== TPM1 (Tropomyosin 1) in Macaca mulatta ==

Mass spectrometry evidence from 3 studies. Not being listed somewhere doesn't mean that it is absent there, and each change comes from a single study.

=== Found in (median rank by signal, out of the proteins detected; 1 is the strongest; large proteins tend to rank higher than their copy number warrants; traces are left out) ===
• cecum [no. 7 of 6500 (1 study)]
• aortic arch [no. 7 of 4800 (1 study)]
• carotid artery [no. 9 of 4500 (1 study)]
• ileocecum [no. 10 of 5300 (1 study)]
• duodenum [no. 11 of 5900 (1 study)]
• femoral artery [no. 17 of 3500 (1 study)]
• uterus [no. 20 of 4800 (1 study)]
• stomach [no. 25 of 6600 (1 study)]
• femoral vein [no. 22 of 3300 (1 study)]
• fallopian tube [no. 40 of 6400 (1 study)]
• skin of back [no. 51 of 5300 (1 study)]
• ovary [no. 100 of 4400 (1 study)]
• adrenal gland [no. 140 of 7100 (1 study)]
• thyroid gland [no. 240 of 5000 (1 study)]
• spleen [no. 420 of 6400 (1 study)]
• lung [no. 490 of 6200 (1 study)]
• thymus [no. 590 of 6800 (1 study)]
• kidney [no. 550 of 5900 (1 study)]
• supramarginal gyrus [no. 570 of 6200 (1 study)]
• hippocampus [no. 580 of 5800 (1 study)]
• hypothalamus [no. 610 of 6100 (1 study)]
• liver [no. 640 of 4900 (1 study)]
• superior temporal gyrus [no. 820 of 6000 (1 study)]
• facial skin [no. 650 of 3400 (1 study)]
• frontal pole [no. 940 of 6000 (1 study)]
• pancreas [no. 910 of 5300 (1 study)]
• pituitary gland [no. 1200 of 7200 (1 study)]
• heart [no. 990 of 3300 (1 study)]
• entorhinal cortex [no. 750 of 1300 (1 study)]

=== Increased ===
• albumin-depleted amniotic fluid from pregnant rhesus macaques | gestation day 110 vs day 85 | 2x (n=7)